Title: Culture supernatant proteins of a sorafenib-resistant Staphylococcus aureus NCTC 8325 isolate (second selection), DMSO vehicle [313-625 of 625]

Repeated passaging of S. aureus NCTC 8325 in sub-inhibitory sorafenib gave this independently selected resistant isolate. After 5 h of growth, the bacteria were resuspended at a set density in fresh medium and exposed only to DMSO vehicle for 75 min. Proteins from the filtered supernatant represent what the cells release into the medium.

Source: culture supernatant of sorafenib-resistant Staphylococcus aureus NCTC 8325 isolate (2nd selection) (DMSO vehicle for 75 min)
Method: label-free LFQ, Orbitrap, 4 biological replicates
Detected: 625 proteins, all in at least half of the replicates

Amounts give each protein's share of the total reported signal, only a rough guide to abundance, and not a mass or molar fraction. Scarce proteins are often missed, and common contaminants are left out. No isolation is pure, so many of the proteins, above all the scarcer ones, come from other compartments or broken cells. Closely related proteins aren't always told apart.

313. SAOUHSC_00086 – Diacetyl reductase [(S)-acetoin forming] — 0.038%
314. rpsL – Small ribosomal subunit protein uS12 — 0.038%
315. tyrS – Tyrosine--tRNA ligase — 0.037%
316. deoB – Phosphopentomutase — 0.037%
317. prs – Ribose-phosphate pyrophosphokinase — 0.037%
318. fabI – Enoyl-[acyl-carrier-protein] reductase [NADPH] FabI — 0.037%
319. murA – UDP-N-acetylglucosamine 1-carboxyvinyltransferase — 0.036%
320. sarA – Transcriptional regulator SarA — 0.036%
321. ychF – Ribosome-binding ATPase YchF — 0.036%
322. ssaA – Staphylococcal secretory antigen SsaA — 0.036%
323. alaS – Alanine--tRNA ligase — 0.036%
324. SAOUHSC_01467 – Penicillin-binding protein 2 — 0.035%
325. bipA – Large ribosomal subunit assembly factor BipA — 0.035%
326. SAOUHSC_00847 – ABC transporter, ATP-binding protein, putative — 0.034%
327. SAOUHSC_00891 – Putative peptidyl-prolyl cis-trans isomerase — 0.034%
328. rpmA – Large ribosomal subunit protein bL27 — 0.034%
329. SAOUHSC_01626 – Proline dipeptidase, putative — 0.034%
330. spoVG – Putative septation protein SpoVG — 0.034%
331. clpB – Chaperone protein ClpB — 0.034%
332. parE – DNA topoisomerase 4 subunit B — 0.034%
333. SAOUHSC_01104 – succinate dehydrogenase — 0.034%
334. SAOUHSC_02650 – Uncharacterized lipoprotein SAOUHSC_02650 — 0.034%
335. sasG – Surface protein G — 0.034%
336. SAOUHSC_00562 – pyridoxal kinase — 0.034%
337. hemB – Delta-aminolevulinic acid dehydratase — 0.034%
338. SAOUHSC_02080 – Bacteriophage L54a, antirepressor, putative — 0.033%
339. ald1 – Alanine dehydrogenase 1 — 0.032%
340. SAOUHSC_01759 – Cell shape-determining protein MreC — 0.032%
341. map – Methionine aminopeptidase — 0.032%
342. plsX – Phosphate acyltransferase — 0.032%
343. SAOUHSC_01192 – Uncharacterized protein — 0.031%
344. SAOUHSC_00835 – Arsenate reductase — 0.031%
345. infC – Translation initiation factor IF-3 — 0.031%
346. SAOUHSC_00655 – DhaK domain-containing protein — 0.031%
347. tdcB – L-threonine dehydratase catabolic TdcB — 0.031%
348. ftsH – ATP-dependent zinc metalloprotease FtsH — 0.031%
349. SAOUHSC_01852 – Chorismate mutase domain-containing protein — 0.031%
350. ftsL – Cell division protein FtsL — 0.031%
351. aspS – Aspartate--tRNA ligase — 0.03%
352. groES – Co-chaperonin GroES — 0.03%
353. SAOUHSC_01415 – VOC domain-containing protein — 0.03%
354. SAOUHSC_01846 – Putative long chain fatty acid-CoA ligase VraA — 0.029%
355. pgcA – Phosphoglucomutase — 0.029%
356. SAOUHSC_00848 – Fe-S cluster assembly protein SufD — 0.029%
357. SAOUHSC_00356 – PepSY domain-containing protein — 0.028%
358. SAOUHSC_01968 – HIT domain-containing protein — 0.028%
359. dltC – D-alanyl carrier protein — 0.028%
360. trpS – Tryptophan--tRNA ligase — 0.028%
361. hemL2 – Glutamate-1-semialdehyde 2,1-aminomutase 2 — 0.028%
362. emp – Extracellular matrix protein-binding protein emp — 0.027%
363. hslU – ATP-dependent protease ATPase subunit HslU — 0.027%
364. SAOUHSC_02363 – Putative aldehyde dehydrogenase — 0.027%
365. SAOUHSC_02158 – Aminotransferase class I/classII large domain-containing protein — 0.027%
366. SAOUHSC_02072 – Conserved hypothetical phage protein — 0.026%
367. SAOUHSC_01332 – CAP domain-containing protein — 0.026%
368. def – Peptide deformylase — 0.026%
369. SAOUHSC_02220 – Phi ETA orf 18-like protein — 0.026%
370. SAOUHSC_02133 – Nicotinate phosphoribosyltransferase — 0.025%
371. msrR – Regulatory protein MsrR — 0.025%
372. SAOUHSC_01646 – Glucokinase — 0.025%
373. alr1 – Alanine racemase 1 — 0.024%
374. SAOUHSC_01383 – Oligopeptidase F — 0.024%
375. SAOUHSC_02929 – Putative long chain fatty acid-CoA ligase VraA — 0.024%
376. SAOUHSC_02121 – CamS family sex pheromone protein — 0.024%
377. fabH – Beta-ketoacyl-[acyl-carrier-protein] synthase III — 0.024%
378. srrA – Transcriptional regulatory protein SrrA — 0.024%
379. SAOUHSC_01838 – Serine protease HtrA-like — 0.024%
380. SAOUHSC_01918 – Excalibur calcium-binding domain-containing protein — 0.023%
381. SAOUHSC_01138 – Uncharacterized N-acetyltransferase SAOUHSC_01138 — 0.023%
382. SAOUHSC_02048 – Phage portal protein, SPP1 family — 0.023%
383. SAOUHSC_02699 – Amino acid ABC transporter substrate-binding protein — 0.023%
384. cshA – DEAD-box ATP-dependent RNA helicase CshA — 0.023%
385. SAOUHSC_02583 – Transcriptional regulator, putative — 0.023%
386. SAOUHSC_02580 – N-acetylmuramoyl-L-alanine amidase, putative — 0.023%
387. SAOUHSC_02859 – 3-hydroxy-3-methylglutaryl coenzyme A reductase — 0.023%
388. SAOUHSC_00196 – enoyl-CoA hydratase — 0.023%
389. pyrC – Dihydroorotase — 0.023%
390. SAOUHSC_02383 – EVE domain-containing protein — 0.022%
391. SAOUHSC_00485 – Hypoxanthine phosphoribosyltransferase — 0.022%
392. cysS – Cysteine--tRNA ligase — 0.022%
393. SAOUHSC_02830 – D-lactate dehydrogenase — 0.022%
394. SAOUHSC_01624 – Biotin carboxyl carrier protein of acetyl-CoA carboxylase — 0.022%
395. mtlD – Mannitol-1-phosphate 5-dehydrogenase — 0.021%
396. SAOUHSC_00483 – S1 RNA binding domain protein — 0.021%
397. nfo – Probable endonuclease 4 — 0.021%
398. gyrB – DNA gyrase subunit B — 0.021%
399. SAOUHSC_01794 – Glyceraldehyde-3-phosphate dehydrogenase — 0.02%
400. sarR – HTH-type transcriptional regulator SarR — 0.02%
401. ftsY – Signal recognition particle receptor FtsY — 0.02%
402. proS – Proline--tRNA ligase — 0.02%
403. SAOUHSC_02143 – Uncharacterized protein SAOUHSC_02143 — 0.02%
404. floA – Flotillin-like protein FloA — 0.02%
405. SAOUHSC_00197 – Glutaryl-CoA dehydrogenase — 0.02%
406. SAOUHSC_01158 – DivIVA domain-containing protein — 0.02%
407. SAOUHSC_02074 – Phi PVL orf 39-like protein — 0.02%
408. ssl1 – Staphylococcal superantigen-like 1 — 0.02%
409. SAOUHSC_02554 – Fe/B12 periplasmic-binding domain-containing protein — 0.02%
410. SAOUHSC_02069 – Phi PV83 orf 20-like protein — 0.019%
411. parC – DNA topoisomerase 4 subunit A — 0.019%
412. clpL – ATP-dependent Clp protease ATP-binding subunit ClpL — 0.019%
413. SAOUHSC_00369 – DNA-binding protein — 0.019%
414. SAOUHSC_01797 – DNA polymerase — 0.019%
415. SAOUHSC_02396 – Cof-type HAD-IIB family hydrolase — 0.019%
416. SAOUHSC_02690 – ZinT domain-containing protein — 0.019%
417. SAOUHSC_01623 – Biotin carboxylase — 0.018%
418. SAOUHSC_00879 – Leucine aminopeptidase 3, chloroplastic — 0.018%
419. dnaJ – Chaperone protein DnaJ — 0.018%
420. SAOUHSC_01979 – HTH cro/C1-type domain-containing protein — 0.018%
421. nadE – NH(3)-dependent NAD(+) synthetase — 0.018%
422. psuG – Pseudouridine-5'-phosphate glycosidase — 0.017%
423. SAOUHSC_00603 – NADP-dependent oxidoreductase domain-containing protein — 0.017%
424. gpmA – 2,3-bisphosphoglycerate-dependent phosphoglycerate mutase — 0.017%
425. SAOUHSC_02028 – PhiETA ORF57-like protein — 0.017%
426. carB – Carbamoyl phosphate synthase large chain — 0.017%
427. panB – 3-methyl-2-oxobutanoate hydroxymethyltransferase — 0.017%
428. SAOUHSC_01861 – Glutamyl aminopeptidase — 0.017%
429. SAOUHSC_02724 – Uncharacterized protein — 0.017%
430. proC – Pyrroline-5-carboxylate reductase — 0.017%
431. SAOUHSC_00710 – N-acetylglucosamine-6-phosphate deacetylase — 0.016%
432. femX – Lipid II:glycine glycyltransferase — 0.016%
433. SAOUHSC_02064 – Phi ETA orf 25-like protein — 0.016%
434. SAOUHSC_02447 – Enoyl reductase (ER) domain-containing protein — 0.016%
435. SAOUHSC_01324 – Uncharacterized protein — 0.016%
436. sarZ – HTH-type transcriptional regulator SarZ — 0.016%
437. SAOUHSC_02430 – ABC transporter periplasmic binding protein, putative — 0.016%
438. hprK – HPr kinase/phosphorylase — 0.016%
439. lepA – Elongation factor 4 — 0.016%
440. SAOUHSC_01256 – Insulinase family protein — 0.015%
441. SAOUHSC_00542 – Cof-type HAD-IIB family hydrolase — 0.015%
442. SAOUHSC_02406 – YbbR-like domain-containing protein — 0.015%
443. SAOUHSC_01652 – Penicillin-binding protein 3 — 0.015%
444. murC – UDP-N-acetylmuramate--L-alanine ligase — 0.015%
445. murD – UDP-N-acetylmuramoylalanine--D-glutamate ligase — 0.015%
446. SAOUHSC_01187 – Serine/threonine-protein kinase PrkC — 0.015%
447. SAOUHSC_01499 – Uncharacterized protein — 0.015%
448. scdA – Iron-sulfur cluster repair protein ScdA — 0.015%
449. SAOUHSC_00106 – DNA-binding protein — 0.015%
450. SAOUHSC_00669 – DUF47 domain-containing protein — 0.015%
451. gtaB – UTP--glucose-1-phosphate uridylyltransferase — 0.014%
452. gatD – Lipid II isoglutaminyl synthase (glutamine-hydrolyzing) subunit GatD — 0.014%
453. hutI – Imidazolonepropionase — 0.014%
454. SAOUHSC_01710 – Acetyl-CoA carboxylase, biotin carboxyl carrier protein, putative — 0.014%
455. SAOUHSC_00849 – Cysteine desulfurase — 0.014%
456. SAOUHSC_00181 – Xylose isomerase-like TIM barrel domain-containing protein — 0.014%
457. cvfB – Conserved virulence factor B — 0.014%
458. SAOUHSC_02827 – Uncharacterized protein — 0.014%
459. SAOUHSC_02980 – Isochorismatase-like domain-containing protein — 0.013%
460. SAOUHSC_00844 – Lipoprotein — 0.013%
461. SAOUHSC_02912 – PhnB-like domain-containing protein — 0.013%
462. SAOUHSC_02542 – Molybdopterin molybdenumtransferase — 0.013%
463. apt – Adenine phosphoribosyltransferase — 0.013%
464. ligA – DNA ligase — 0.013%
465. SAOUHSC_02788 – Uncharacterized lipoprotein SAOUHSC_02788 — 0.013%
466. sepF – Cell division protein SepF — 0.013%
467. hslO – 33 kDa chaperonin — 0.013%
468. secA1 – Protein translocase subunit SecA 1 — 0.013%
469. SAOUHSC_01436 – Bacilliredoxin SAOUHSC_01436 — 0.013%
470. SAOUHSC_01054 – UPF0637 protein SAOUHSC_01054 — 0.012%
471. SAOUHSC_02544 – Molybdenum cofactor biosynthesis protein B — 0.012%
472. SAOUHSC_01648 – Uncharacterized protein — 0.012%
473. SAOUHSC_01673 – PhoH-like protein — 0.012%
474. metK – S-adenosylmethionine synthase — 0.012%
475. SAOUHSC_00362 – NDxxF motif lipoprotein — 0.012%
476. SAOUHSC_01460 – THUMP domain-containing protein — 0.012%
477. SAOUHSC_02062 – Helix-turn-helix DNA binding protein — 0.011%
478. hemC – Porphobilinogen deaminase — 0.011%
479. SAOUHSC_00875 – Type II NADH:quinone oxidoreductase — 0.011%
480. SAOUHSC_01973 – HD domain-containing protein — 0.011%
481. SAOUHSC_00656 – phosphoenolpyruvate--glycerone phosphotransferase — 0.011%
482. SAOUHSC_02568 – YokE-like PH domain-containing protein — 0.011%
483. femB – Aminoacyltransferase FemB — 0.011%
484. SAOUHSC_01587 – Pseudouridine synthase — 0.011%
485. tgt – Queuine tRNA-ribosyltransferase — 0.011%
486. mnmG – tRNA uridine 5-carboxymethylaminomethyl modification enzyme MnmG — 0.011%
487. SAOUHSC_00712 – NADP-dependent oxidoreductase domain-containing protein — 0.011%
488. SAOUHSC_00452 – Protein from nitrogen regulatory protein P-II (GLNB) family — 0.011%
489. trmFO – Methylenetetrahydrofolate--tRNA-(uracil-5-)-methyltransferase TrmFO — 0.011%
490. SAOUHSC_02460 – NADP-dependent oxidoreductase domain-containing protein — 0.01%
491. arcC2 – Carbamate kinase 2 — 0.01%
492. pyrH – Uridylate kinase — 0.01%
493. SAOUHSC_02574 – 6-phosphogluconate dehydrogenase, decarboxylating — 0.01%
494. SAOUHSC_01255 – Peptidase M16 C-terminal domain-containing protein — 0.01%
495. lukDv – Leucotoxin LukDv — 0.01%
496. SAOUHSC_02900 – Uncharacterized hydrolase SAOUHSC_02900 — 0.01%
497. SAOUHSC_02755 – Uncharacterized protein — 0.01%
498. guaC – GMP reductase — 0.01%
499. accD – Acetyl-coenzyme A carboxylase carboxyl transferase subunit beta — 0.0099%
500. tarJ – Ribulose-5-phosphate reductase 1 — 0.0099%
501. SAOUHSC_00893 – FMN oxidoreductase, putative — 0.0099%
502. dagK – Diacylglycerol kinase — 0.0096%
503. SAOUHSC_02549 – Molybdenum ABC transporter, periplasmic molybdate-binding protein — 0.0095%
504. ssl7 – Staphylococcal superantigen-like 7 — 0.0094%
505. gpsA – Glycerol-3-phosphate dehydrogenase [NAD(P)+] — 0.0094%
506. atpG – ATP synthase gamma chain — 0.0092%
507. isaB – Immunodominant staphylococcal antigen B — 0.0091%
508. SAOUHSC_01895 — 0.0089%
509. rho – Transcription termination factor Rho — 0.0088%
510. SAOUHSC_02791 – 8-oxo-dGTP diphosphatase — 0.0088%
511. lysA – Diaminopimelate decarboxylase — 0.0087%
512. SAOUHSC_01907 – NADP-dependent oxidoreductase domain-containing protein — 0.0087%
513. SAOUHSC_00616 – AB hydrolase-1 domain-containing protein — 0.0086%
514. SAOUHSC_02191 – Phage major capsid protein, HK97 family — 0.0086%
515. SAOUHSC_02582 – Putative formate dehydrogenase SAOUHSC_02582 — 0.0086%
516. SAOUHSC_00864 – DUF86 domain-containing protein — 0.0086%
517. cpfC – Coproporphyrin III ferrochelatase — 0.0085%
518. purD – Phosphoribosylamine--glycine ligase — 0.0085%
519. lipM – Octanoyltransferase LipM — 0.0083%
520. SAOUHSC_01105 – succinate dehydrogenase — 0.0083%
521. SAOUHSC_02370 – N-acetyltransferase domain-containing protein — 0.0082%
522. SAOUHSC_01782 – Nudix hydrolase domain-containing protein — 0.0081%
523. fmt – Methionyl-tRNA formyltransferase — 0.0081%
524. SAOUHSC_00866 – D-isomer specific 2-hydroxyacid dehydrogenase, NAD binding domain protein — 0.0081%
525. SAOUHSC_02789 – Uncharacterized lipoprotein SAOUHSC_02789 — 0.008%
526. SAOUHSC_02790 – DUF3427 domain-containing protein — 0.008%
527. arcC1 – Carbamate kinase 1 — 0.008%
528. hisS – Histidine--tRNA ligase — 0.0079%
529. SAOUHSC_00838 – DUF1963 domain-containing protein — 0.0079%
530. SAOUHSC_01496 – (d)CMP kinase — 0.0078%
531. tdk – Thymidine kinase — 0.0078%
532. ezrA – Septation ring formation regulator EzrA — 0.0077%
533. accA – Acetyl-coenzyme A carboxylase carboxyl transferase subunit alpha — 0.0077%
534. SAOUHSC_01349 – Uncharacterized protein SAOUHSC_01349 — 0.0077%
535. SAOUHSC_01610 – Bacilliredoxin SAOUHSC_01610 — 0.0077%
536. SAOUHSC_02737 – Epimerase/dehydratase, putative — 0.0076%
537. SAOUHSC_00195 – Probable acetyl-CoA acyltransferase — 0.0075%
538. purS – Phosphoribosylformylglycinamidine synthase subunit PurS — 0.0075%
539. folE2 – GTP cyclohydrolase FolE2 — 0.0074%
540. srtA – Sortase A — 0.0073%
541. aldH1 – 4,4'-diaponeurosporen-aldehyde dehydrogenase — 0.0073%
542. murF – UDP-N-acetylmuramoyl-tripeptide--D-alanyl-D-alanine ligase — 0.0073%
543. atpH – ATP synthase subunit delta — 0.0073%
544. SAOUHSC_00179 – Gfo/Idh/MocA family oxidoreductase — 0.0071%
545. sigA – RNA polymerase sigma factor SigA — 0.007%
546. SAOUHSC_01592 – Transcriptional regulator, Fur, putative — 0.007%
547. SAOUHSC_01265 – TIGR00282 family metallophosphoesterase — 0.007%
548. glmU – Bifunctional protein GlmU — 0.007%
549. SAOUHSC_00817 – Extracellular matrix and plasma binding protein — 0.0069%
550. SAOUHSC_00756 – Glycerate kinase — 0.0069%
551. gmk – Guanylate kinase — 0.0069%
552. SAOUHSC_00903 – Signal peptidase I — 0.0069%
553. pxpA – 5-oxoprolinase subunit A — 0.0069%
554. mazF – Endoribonuclease MazF — 0.0068%
555. SAOUHSC_02417 – Iron-sulfur cluster carrier protein — 0.0068%
556. SAOUHSC_02899 – Amidohydrolase-related domain-containing protein — 0.0067%
557. gpsB – Cell cycle protein GpsB — 0.0067%
558. rbsK – Ribokinase — 0.0066%
559. SAOUHSC_02268 – Sucrose-6-phosphate hydrolase — 0.0065%
560. rex – Redox-sensing transcriptional repressor Rex — 0.0064%
561. SAOUHSC_01612 – Pyruvate dehydrogenase E1 component subunit beta — 0.0064%
562. vraR – Response regulator protein VraR — 0.0064%
563. SAOUHSC_01497 – asparaginase — 0.0063%
564. purE – N5-carboxyaminoimidazole ribonucleotide mutase — 0.0063%
565. SAOUHSC_00467 – Pur operon repressor — 0.0063%
566. SAOUHSC_01438 – Scaffold protein Nfu/NifU N-terminal domain-containing protein — 0.0063%
567. SAOUHSC_02265 – Accessory gene regulator protein A — 0.0062%
568. SAOUHSC_01802 – citrate synthase (unknown stereospecificity) — 0.0062%
569. pflA – Pyruvate formate-lyase-activating enzyme — 0.0062%
570. murB – UDP-N-acetylenolpyruvoylglucosamine reductase — 0.0061%
571. nikA – Nickel-binding protein NikA — 0.006%
572. mnmA – tRNA-specific 2-thiouridylase MnmA — 0.0059%
573. SAOUHSC_01084 – Heme ABC transporter permease — 0.0059%
574. SAOUHSC_01061 – Uncharacterized protein — 0.0058%
575. rimM – Ribosome maturation factor RimM — 0.0058%
576. SAOUHSC_01949 – Leader peptide-processing serine protease — 0.0058%
577. SAOUHSC_01828 – GAF domain protein — 0.0057%
578. SAOUHSC_01601 – Alpha-amylase — 0.0057%
579. SAOUHSC_00606 – HD domain-containing protein — 0.0057%
580. obg – GTPase Obg — 0.0057%
581. moaC – Cyclic pyranopterin monophosphate synthase — 0.0056%
582. qoxB – Probable quinol oxidase subunit 1 — 0.0056%
583. SAOUHSC_01859 – UPF0354 protein SAOUHSC_01859 — 0.0055%
584. SAOUHSC_01455 – Dynamin N-terminal domain-containing protein — 0.0055%
585. murE – UDP-N-acetylmuramoyl-L-alanyl-D-glutamate--L-lysine ligase — 0.0055%
586. SAOUHSC_02021 – Phi ETA orf 63-like protein — 0.0055%
587. msrA1 – Peptide methionine sulfoxide reductase MsrA 1 — 0.0055%
588. SAOUHSC_02372 – DUF2750 domain-containing protein — 0.0055%
589. purM – Phosphoribosylformylglycinamidine cyclo-ligase — 0.0054%
590. murT – Lipid II isoglutaminyl synthase (glutamine-hydrolyzing) subunit MurT — 0.0054%
591. SAOUHSC_01908 – NERD domain-containing protein — 0.0053%
592. SAOUHSC_01107 – Non-canonical purine NTP pyrophosphatase — 0.0053%
593. SAOUHSC_02037 – Conserved hypothetical phage protein — 0.0053%
594. SAOUHSC_01791 – Primosomal protein DnaI — 0.0051%
595. SAOUHSC_02604 – SDR family oxidoreductase — 0.0051%
596. betA – Oxygen-dependent choline dehydrogenase — 0.005%
597. SAOUHSC_00406 – Cytosolic protein — 0.005%
598. SAOUHSC_01594 – NADP-dependent oxidoreductase domain-containing protein — 0.005%
599. SAOUHSC_02355 – UPF0340 protein SAOUHSC_02355 — 0.005%
600. SAOUHSC_00675 – Probable transcriptional regulatory protein SAOUHSC_00675 — 0.005%
601. SAOUHSC_01163 – Pseudouridine synthase — 0.005%
602. pyrB – Aspartate carbamoyltransferase catalytic subunit — 0.005%
603. SAOUHSC_01712 – Carboxyltransferase domain-containing protein — 0.0049%
604. metE – 5-methyltetrahydropteroyltriglutamate--homocysteine methyltransferase — 0.0049%
605. SAOUHSC_03022 – UPF0312 protein SAOUHSC_03022 — 0.0049%
606. SAOUHSC_02223 – Phi PVL orf 39-like protein — 0.0048%
607. uvrA – UvrABC system protein A — 0.0047%
608. rlmN – Probable dual-specificity RNA methyltransferase RlmN — 0.0047%
609. SAOUHSC_01575 – Helix-turn-helix domain protein — 0.0046%
610. SAOUHSC_01611 – Dihydrolipoamide acetyltransferase component of pyruvate dehydrogenase complex — 0.0045%
611. SAOUHSC_01323 – Cof-type HAD-IIB family hydrolase — 0.0045%
612. pyrR – Bifunctional protein PyrR — 0.0044%
613. SAOUHSC_02681 – nitrate reductase (quinone) — 0.0043%
614. SAOUHSC_00408 – Uncharacterized protein — 0.0042%
615. SAOUHSC_01408 – TelA-like protein SAOUHSC_01408 — 0.0042%
616. SAOUHSC_00023 – Regulatory protein YycH-like domain-containing protein — 0.004%
617. SAOUHSC_00309 – 3-beta hydroxysteroid dehydrogenase/isomerase domain-containing protein — 0.0039%
618. SAOUHSC_01613 – 2-oxoisovalerate dehydrogenase subunit alpha — 0.0039%
619. SAOUHSC_00158 – PTS system MurNAc-GlcNAc-specific EIIBC component — 0.0038%
620. rnc – Ribonuclease 3 — 0.0038%
621. SAOUHSC_01854 – Maebl — 0.0036%
622. SAOUHSC_01998 – Hydroxyacid dehydrogenase — 0.0035%
623. SAOUHSC_00927 – Oligopeptide ABC transporter, substrate-binding protein, putative — 0.0034%
624. SAOUHSC_01732 – Iron-sulfur cluster regulator IscR — 0.0032%
625. SAOUHSC_01742 – GTP pyrophosphokinase — 0.0031%